# FA 26:3

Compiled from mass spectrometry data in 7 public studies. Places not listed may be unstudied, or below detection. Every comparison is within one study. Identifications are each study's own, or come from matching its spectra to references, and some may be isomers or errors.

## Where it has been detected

* A549 cells (Homo sapiens); 1 study
* A549 cells (Homo sapiens with Rickettsia parkeri); 1 study
* leaf (Lactuca sativa); 1 study
* adrenal gland (Mus musculus); 1 study
* blood plasma (Mus musculus); 1 study
* epididymal adipose tissue (Mus musculus); 1 study
* feces (Mus musculus); 1 study
* extensor digitorum longus muscle (Mus musculus); 1 study
* soleus muscle (Mus musculus); 1 study